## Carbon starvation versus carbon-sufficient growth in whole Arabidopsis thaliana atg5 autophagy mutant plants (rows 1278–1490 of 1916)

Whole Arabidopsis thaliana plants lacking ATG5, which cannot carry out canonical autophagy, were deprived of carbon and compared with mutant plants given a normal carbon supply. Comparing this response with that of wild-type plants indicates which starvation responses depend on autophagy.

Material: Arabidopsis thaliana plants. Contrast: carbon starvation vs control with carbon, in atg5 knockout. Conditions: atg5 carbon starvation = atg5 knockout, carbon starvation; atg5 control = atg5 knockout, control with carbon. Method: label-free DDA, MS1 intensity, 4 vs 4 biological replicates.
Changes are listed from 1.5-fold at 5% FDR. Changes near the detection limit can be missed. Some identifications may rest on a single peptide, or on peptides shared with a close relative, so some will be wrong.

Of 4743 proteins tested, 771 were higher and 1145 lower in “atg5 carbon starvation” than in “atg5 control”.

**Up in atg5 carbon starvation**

| Symbol | Name | Factor | Consistent replicates |
| --- | --- | --- | --- |
| At4g39280 | Phenylalanine--tRNA ligase alpha subunit, cytoplasmic | 1.6-fold | 4/4 |
| At1g14210 | Uncharacterized protein | 1.6-fold | 4/4 |
| AER | NADPH-dependent oxidoreductase 2-alkenal reductase | 1.6-fold | 4/4 |
| FUC1 | Alpha-L-fucosidase 1 | 1.6-fold | 4/4 |
| At5g37400 | Uncharacterized protein At5g37400 | 1.6-fold | 4/4 |
| At3g59040 | Pentatricopeptide repeat-containing protein At3g59040 | 1.6-fold | 4/4 |
| AT5G56350.1 |  | 1.6-fold | 4/4 |
| FLA9 | Fasciclin-like arabinogalactan protein 9 | 1.6-fold | 4/4 |
| At3g61260 | Uncharacterized protein At3g61260 | 1.6-fold | 4/4 |
| JAL20 | Jacalin-related lectin 20 | 1.6-fold | 4/4 |
| CSY2 | Citrate synthase 2, peroxisomal | 1.6-fold | 4/4 |
| At3g01520 | Universal stress protein A-like protein | 1.6-fold | 4/4 |
| URE | Urease | 1.6-fold | 4/4 |
| At1g33020 | Putative F-box protein At1g33020 | 1.6-fold | 4/4 |
| PLDGAMMA1 | Phospholipase D gamma 1 | 1.6-fold | 4/4 |
| GPX8 | Probable glutathione peroxidase 8 | 1.6-fold | 4/4 |
| GSTF7 | Glutathione S-transferase F7 | 1.6-fold | 4/4 |
| At1g76760 | Thioredoxin Y1, chloroplastic | 1.6-fold | 4/4 |
| At5g15980 | Small ribosomal subunit protein mS81 (rPPR8) | 1.6-fold | 4/4 |
| ORP3C | Oxysterol-binding protein-related protein 3C | 1.6-fold | 4/4 |
| RABE1C | Ras-related protein RABE1c | 1.6-fold | 4/4 |
| At5g15870 | glucan endo-1,3-beta-D-glucosidase | 1.6-fold | 4/4 |
| TPS7 | Probable alpha,alpha-trehalose-phosphate synthase [UDP-forming] 7 | 1.6-fold | 4/4 |
| HIR3 | Hypersensitive-induced response protein 3 | 1.6-fold | 4/4 |
| JAL32 | Jacalin-related lectin 32 | 1.6-fold | 4/4 |
| OPR3 | 12-oxophytodienoate reductase 3 | 1.6-fold | 4/4 |
| MTK | Methylthioribose kinase | 1.6-fold | 4/4 |
| At5g65750 | 2-oxoglutarate dehydrogenase, E1 component | 1.6-fold | 4/4 |
| ZFWD2 | Zinc finger CCCH domain-containing protein 63 | 1.6-fold | 4/4 |
| ARGAH1 | Arginase 1, mitochondrial | 1.6-fold | 4/4 |
| PAD1 | Proteasome subunit alpha type-7-A | 1.6-fold | 4/4 |
| clpP1 | Chloroplastic ATP-dependent Clp protease proteolytic subunit 1 | 1.6-fold | 4/4 |
| AT4G16060.1 |  | 1.6-fold | 4/4 |
| At3g62560 | small monomeric GTPase | 1.6-fold | 4/4 |
| At4g09520 | Uncharacterized protein AT4g09520 | 1.6-fold | 4/4 |
| At1g06760 | Histone H1.1 | 1.6-fold | 4/4 |
| PAI1 | N-(5'-phosphoribosyl)anthranilate isomerase 1, chloroplastic | 1.6-fold | 4/4 |
| At5g19230 | Uncharacterized GPI-anchored protein At5g19230 | 1.6-fold | 4/4 |
| AMSH3 | AMSH-like ubiquitin thioesterase 3 | 1.6-fold | 4/4 |
| At5g66530 | glucose-6-phosphate 1-epimerase | 1.6-fold | 4/4 |
| At1g50380 | Prolyl endopeptidase | 1.6-fold | 4/4 |
| JOX2 | Jasmonate-induced oxygenase 2 | 1.6-fold | 4/4 |
| FACT | Fatty alcohol:caffeoyl-CoA acyltransferase | 1.6-fold | 4/4 |
| RPN8B | 26S proteasome non-ATPase regulatory subunit 7 homolog B | 1.6-fold | 4/4 |
| PAP26 | Bifunctional purple acid phosphatase 26 | 1.6-fold | 4/4 |
| UBC13 | Ubiquitin-conjugating enzyme E2 13 | 1.6-fold | 4/4 |
| At1g71950 | Subtilisin Propeptide-Like Inhibitor 1 | 1.6-fold | 4/4 |
| ENO3 | Cytosolic enolase 3 | 1.6-fold | 4/4 |
| DRMH1 | Dormancy-associated protein homolog 1 | 1.6-fold | 4/4 |
| At1g26815 | FBD domain family | 1.6-fold | 4/4 |
| At5g39080 | Uncharacterized protein | 1.6-fold | 4/4 |
| At1g03210 | Uncharacterized protein | 1.6-fold | 4/4 |
| LSF1 | Phosphoglucan phosphatase LSF1, chloroplastic | 1.6-fold | 4/4 |
| At1g50570 | At1g50570 | 1.6-fold | 4/4 |
| RABA5D | Ras-related protein RABA5d | 1.6-fold | 4/4 |
| At2g20060 | Large ribosomal subunit protein uL4m | 1.6-fold | 4/4 |
| NSP1 | Thiohydroximate-O-sulfate sulfur/sulfate-lyase (nitrile-forming) NSP1 | 1.6-fold | 4/4 |
| PIP2-1 | Aquaporin PIP2-1 | 1.6-fold | 4/4 |
| At5g49980 | Transport inhibitor response 1-like protein | 1.6-fold | 4/4 |
| PVA22 | Vesicle-associated protein 2-2 | 1.6-fold | 4/4 |
| At1g04420 | Aldo/keto reducatase family protein | 1.6-fold | 4/4 |
| At1g78830 | EP1-like glycoprotein 2 | 1.6-fold | 4/4 |
| GNA1 | Glucosamine 6-phosphate N-acetyltransferase | 1.6-fold | 4/4 |
| ACBP1 | Acyl-CoA-binding domain-containing protein 1 | 1.6-fold | 4/4 |
| AT3G57220.1 |  | 1.6-fold | 4/4 |
| PSD | Exportin-T | 1.6-fold | 4/4 |
| UGT73B1 | UDP-glycosyltransferase 73B1 | 1.6-fold | 4/4 |
| PRORP3 | Proteinaceous RNase P 3 | 1.6-fold | 4/4 |
| TIP1-2 | Aquaporin TIP1-2 | 1.6-fold | 4/4 |
| AKR4C8 | Aldo-keto reductase family 4 member C8 | 1.6-fold | 4/4 |
| At2g42690 | Phospholipase A1-IIdelta | 1.6-fold | 4/4 |
| PIP1-3 | Aquaporin PIP1-3 | 1.6-fold | 4/4 |
| At4g04320 | Malonyl-CoA decarboxylase family protein | 1.6-fold | 4/4 |
| RPL3B | Large ribosomal subunit protein uL3m | 1.6-fold | 4/4 |
| RGTA1 | Geranylgeranyl transferase type-2 subunit alpha 1 | 1.6-fold | 4/4 |
| At5g57700 | Sialidase domain-containing protein | 1.6-fold | 4/4 |
| FER4 | Ferritin-4, chloroplastic | 1.6-fold | 4/4 |
| UBP13 | Ubiquitin C-terminal hydrolase 13 | 1.6-fold | 4/4 |
| LTPG1 | Non-specific lipid transfer protein GPI-anchored 1 | 1.6-fold | 4/4 |
| ND2 | NADH-ubiquinone oxidoreductase chain 2 | 1.6-fold | 4/4 |
| MMT1 | Methionine S-methyltransferase | 1.6-fold | 4/4 |
| APM1 | Aminopeptidase M1 | 1.6-fold | 4/4 |
| SPPA | Serine protease SPPA, chloroplastic | 1.6-fold | 4/4 |
| IPP1 | Isopentenyl-diphosphate Delta-isomerase I, chloroplastic | 1.6-fold | 4/4 |
| AT1G03220.1 | secreted aspartic protease 2 | 1.6-fold | 4/4 |
| rpoA | DNA-directed RNA polymerase subunit alpha | 1.6-fold | 4/4 |
| FD3 | Ferredoxin-3, chloroplastic | 1.6-fold | 4/4 |
| At4g13360 | 3-hydroxyisobutyryl-CoA hydrolase-like protein 3, mitochondrial | 1.6-fold | 4/4 |
| PPC4-2 | Probable protein phosphatase 2C 21 | 1.6-fold | 4/4 |
| CEN | Protein CENTRORADIALIS-like | 1.6-fold | 4/4 |
| SDH2-2 | Succinate dehydrogenase [ubiquinone] iron-sulfur subunit 2, mitochondrial | 1.6-fold | 4/4 |
| CSN4 | COP9 signalosome complex subunit 4 | 1.6-fold | 4/4 |
| B''ALPHA | Serine/threonine protein phosphatase 2A regulatory subunit B''alpha | 1.6-fold | 4/4 |
| At2g44050 | 6,7-dimethyl-8-ribityllumazine synthase, chloroplastic | 1.6-fold | 4/4 |
| UGT71C4 | Flavonol 3-O-glucosyltransferase UGT71C4 | 1.6-fold | 4/4 |
| NQR | NADPH:quinone oxidoreductase | 1.6-fold | 4/4 |
| At3g60450 | Phosphoglycerate mutase family protein | 1.6-fold | 4/4 |
| SEC23D | Protein transport protein SEC23 D | 1.6-fold | 4/4 |
| JAL11 | Jacalin-related lectin 11 | 1.5-fold | 4/4 |
| UGT79B8 | UDP-glycosyltransferase 79B8 | 1.5-fold | 4/4 |
| At3g48470 | EMBRYO DEFECTIVE 2423 | 1.5-fold | 4/4 |
| SCPL8 | Serine carboxypeptidase-like 8 | 1.5-fold | 4/4 |
| At1g11360 | UspA domain-containing protein | 1.5-fold | 4/4 |
| CYP26-2 | Peptidyl-prolyl cis-trans isomerase CYP26-2, chloroplastic | 1.5-fold | 4/4 |
| At1g63350 | Putative disease resistance protein At1g63350 | 1.5-fold | 4/4 |
| P4H2 | Prolyl 4-hydroxylase 2 | 1.5-fold | 4/4 |
| At5g14680 | Adenine nucleotide alpha hydrolases-like superfamily protein | 1.5-fold | 4/4 |

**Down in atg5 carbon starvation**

| Symbol | Protein name | Factor | Consistent replicates |
| --- | --- | --- | --- |
| SAM2 | S-adenosylmethionine synthase 2 | 2.3-fold | 4/4 |
| GSTU18 | Glutathione S-transferase U18 | 2.3-fold | 4/4 |
| U2B'' | U2 small nuclear ribonucleoprotein B'' | 2.3-fold | 4/4 |
| MAM3 | Methylthioalkylmalate synthase 3, chloroplastic | 2.3-fold | 4/4 |
| TAF15B | Transcription initiation factor TFIID subunit 15b | 2.3-fold | 4/4 |
| CTU2 | Cytoplasmic tRNA 2-thiolation protein 2 | 2.3-fold | 4/4 |
| MCM3 | DNA replication licensing factor MCM3 | 2.3-fold | 4/4 |
| NAP1;1 | Nucleosome assembly protein 1;1 | 2.3-fold | 4/4 |
| At5g02590 | Tetratricopeptide repeat (TPR)-like superfamily protein | 2.3-fold | 3/3 |
| CPEFG | Elongation factor G, chloroplastic | 2.3-fold | 4/4 |
| At5g09450 | Pentatricopeptide repeat-containing protein At5g09450, mitochondrial | 2.3-fold | 4/4 |
| SRF6 | Protein STRUBBELIG-RECEPTOR FAMILY 6 | 2.3-fold | 3/3 |
| At3g21950 | S-adenosyl-L-methionine-dependent methyltransferases superfamily protein | 2.3-fold | 3/3 |
| At1g47840 | Hexokinase-like 1 protein | 2.3-fold | 4/4 |
| RNP1 | Heterogeneous nuclear ribonucleoprotein 1 | 2.3-fold | 4/4 |
| RIBA1 | Bifunctional riboflavin biosynthesis protein RIBA 1, chloroplastic | 2.3-fold | 4/4 |
| MOB1B | MOB kinase activator-like 1B | 2.3-fold | 4/4 |
| At3g62450 | (thale cress) hypothetical protein | 2.3-fold | 4/4 |
| CYP37 | Peptidyl-prolyl cis-trans isomerase CYP37, chloroplastic | 2.3-fold | 4/4 |
| ILA | Protein ILITYHIA | 2.3-fold | 4/4 |
| KIC | Calcium-binding protein KIC | 2.2-fold | 4/4 |
| At2g31240 | Putative kinesin light chain | 2.2-fold | 4/4 |
| AT2G03140.12 |  | 2.2-fold | 4/4 |
| AT1G70770.1 |  | 2.2-fold | 4/4 |
| CP31A | 31 kDa ribonucleoprotein, chloroplastic | 2.2-fold | 4/4 |
| ABCG35 | ABC transporter G family member 35 | 2.2-fold | 4/4 |
| OVA3 | Glutamate--tRNA ligase, chloroplastic/mitochondrial | 2.2-fold | 4/4 |
| At2g19870 | rRNA methyltransferase 1, mitochondrial | 2.2-fold | 4/4 |
| CLPC2 | Chaperone protein ClpC2, chloroplastic | 2.2-fold | 4/4 |
| AT1G04130.1 | tetratricopeptide repeat 2 | 2.2-fold | 4/4 |
| At2g29300 | Tropinone reductase homolog At2g29300 | 2.2-fold | 4/4 |
| At3g07090 | AT3G07090 protein | 2.2-fold | 4/4 |
| At1g53345 | DHHA1 domain protein | 2.2-fold | 4/4 |
| RBP47B | Polyadenylate-binding protein RBP47B | 2.2-fold | 4/4 |
| At1g12200 | Flavin-containing monooxygenase FMO GS-OX-like 2 | 2.2-fold | 4/4 |
| AT1G70880.1 |  | 2.2-fold | 4/4 |
| TOM20-4 | Mitochondrial import receptor subunit TOM20-4 | 2.2-fold | 4/4 |
| At4g26310 | Elongation factor P (EF-P) family protein | 2.2-fold | 4/4 |
| At4g30140 | GDSL esterase/lipase At4g30140 | 2.2-fold | 4/4 |
| At1g78150 | (thale cress) hypothetical protein | 2.2-fold | 4/4 |
| At1g80270 | Pentatricopeptide repeat-containing protein At1g80270, mitochondrial | 2.2-fold | 4/4 |
| RCA | Ribulose bisphosphate carboxylase/oxygenase activase, chloroplastic | 2.2-fold | 4/4 |
| VCR | Varicose-related protein | 2.2-fold | 4/4 |
| At2g34560 | conserved in ciliated species and in the land plants 1 | 2.2-fold | 4/4 |
| FC2 | Ferrochelatase-2, chloroplastic | 2.2-fold | 4/4 |
| MPK8 | Mitogen-activated protein kinase 8 | 2.2-fold | 4/4 |
| At5g58110 | AT5g58110/k21l19_90 | 2.2-fold | 4/4 |
| At4g26620 | Sucrase-like protein | 2.2-fold | 4/4 |
| At1g33810 | Uncharacterized protein | 2.2-fold | 4/4 |
| TYW1 | S-adenosyl-L-methionine-dependent tRNA 4-demethylwyosine synthase | 2.2-fold | 4/4 |
| PGDH2 | D-3-phosphoglycerate dehydrogenase 2, chloroplastic | 2.2-fold | 4/4 |
| CRRSP55 | Cysteine-rich repeat secretory protein 55 | 2.2-fold | 2/2 |
| DAD1 | Dolichyl-diphosphooligosaccharide--protein glycosyltransferase subunit DAD1 | 2.2-fold | 4/4 |
| BETAB-AD | Beta-adaptin-like protein B | 2.2-fold | 4/4 |
| psaA | Photosystem I P700 chlorophyll a apoprotein A1 | 2.2-fold | 4/4 |
| TIM10 | Mitochondrial import inner membrane translocase subunit TIM10 | 2.2-fold | 4/4 |
| AT3G61820.1 |  | 2.2-fold | 2/2 |
| At2g47640 | Small nuclear ribonucleoprotein Sm D2 | 2.2-fold | 4/4 |
| At4g15930 | Dynein light chain | 2.2-fold | 4/4 |
| At1g26690 | Transmembrane emp24 domain-containing protein p24delta9 | 2.2-fold | 4/4 |
| At1g24050 | At1g24050/T23E23_11 | 2.1-fold | 4/4 |
| At5g15760 | Small ribosomal subunit protein cS23y | 2.1-fold | 4/4 |
| YCF54 | Protein YCF54, chloroplastic | 2.1-fold | 4/4 |
| At5g18400 | Anamorsin homolog | 2.1-fold | 4/4 |
| At5g19510 | Elongation factor 1-beta 2 | 2.1-fold | 4/4 |
| VHA-F | V-type proton ATPase subunit F | 2.1-fold | 4/4 |
| ATS1 | Glycerol-3-phosphate acyltransferase, chloroplastic | 2.1-fold | 4/4 |
| At3g46280 | Uncharacterized protein At3g46280 | 2.1-fold | 4/4 |
| RBG2 | Glycine-rich RNA-binding protein 2, mitochondrial | 2.1-fold | 4/4 |
| EMB2247 | Valine--tRNA ligase, chloroplastic/mitochondrial 2 | 2.1-fold | 4/4 |
| At3g06040 | Ribosomal protein L12/ ATP-dependent Clp protease adaptor protein ClpS family protein | 2.1-fold | 4/4 |
| UGD4 | UDP-glucose 6-dehydrogenase 4 | 2.1-fold | 4/4 |
| At4g03150 | Uncharacterized protein | 2.1-fold | 3/3 |
| RBG3 | Glycine-rich RNA-binding protein 3, mitochondrial | 2.1-fold | 4/4 |
| At3g62530 | Uncharacterized protein At3g62530 | 2.1-fold | 4/4 |
| At1g13690 | (thale cress) hypothetical protein | 2.1-fold | 4/4 |
| PIP2-3 | Aquaporin PIP2-3 | 2.1-fold | 4/4 |
| At1g10590 | At1g10590/F20B24_1 | 2.1-fold | 4/4 |
| AT2G34430.1 | light-harvesting chlorophyll-protein complex II subunit B1, LIGHT-HARVESTING CHLOROPHYLL-PROTEIN COMPLEX II SUBUNIT B1 | 2.1-fold | 4/4 |
| At4g33500 | Probable protein phosphatase 2C 62 | 2.1-fold | 4/4 |
| NRPB11 | DNA-directed RNA polymerases II, IV and V subunit 11 | 2.1-fold | 4/4 |
| WDR12 | Ribosome biogenesis protein WDR12 homolog | 2.1-fold | 4/4 |
| RPT5B | 26S proteasome regulatory subunit 6A homolog B | 2.1-fold | 4/4 |
| UBC14 | Ubiquitin-conjugating enzyme E2 14 | 2.1-fold | 4/4 |
| CYP83A1 | Cytochrome P450 83A1 | 2.1-fold | 4/4 |
| At1g27020 | 2-oxoadipate dioxygenase/decarboxylase | 2.1-fold | 4/4 |
| UBQ12 | Polyubiquitin 12 | 2.1-fold | 4/4 |
| At1g16810 | (thale cress) hypothetical protein | 2.1-fold | 3/3 |
| At2g25430 | Putative clathrin assembly protein At2g25430 | 2.1-fold | 4/4 |
| BHLH125 | Transcription factor bHLH125 | 2.1-fold | 4/4 |
| BRR2A | DExH-box ATP-dependent RNA helicase DExH12 | 2.1-fold | 4/4 |
| FMOGS-OX3 | Flavin-containing monooxygenase FMO GS-OX3 | 2.1-fold | 4/4 |
| PSBQ1 | Oxygen-evolving enhancer protein 3-1, chloroplastic | 2.1-fold | 4/4 |
| RBG7 | Glycine-rich RNA-binding protein 7 | 2.1-fold | 4/4 |
| HEME2 | Uroporphyrinogen decarboxylase 2, chloroplastic | 2.1-fold | 4/4 |
| ADT2 | Arogenate dehydratase/prephenate dehydratase 2, chloroplastic | 2.1-fold | 4/4 |
| RBP45B | Polyadenylate-binding protein RBP45B | 2.1-fold | 4/4 |
| ABCI8 | Iron-sulfur cluster assembly SufBD family protein ABCI8, chloroplastic | 2.1-fold | 4/4 |
| PDX13 | Pyridoxal 5'-phosphate synthase subunit PDX1.3 | 2.1-fold | 4/4 |
| At4g10100 | Molybdopterin synthase sulfur carrier subunit | 2-fold | 4/4 |
| WIN1 | Acetylornithine aminotransferase, chloroplastic/mitochondrial | 2-fold | 4/4 |
| FFC | Signal recognition particle subunit SRP54, chloroplastic | 2-fold | 4/4 |
| At3g62120 | Proline--tRNA ligase, cytoplasmic | 2-fold | 4/4 |
| DAR1 | Protein DA1-related 1 | 2-fold | 4/4 |
| SKL1 | Probable inactive shikimate kinase like 1, chloroplastic | 2-fold | 4/4 |
| At2g26340 | Expressed protein | 2-fold | 4/4 |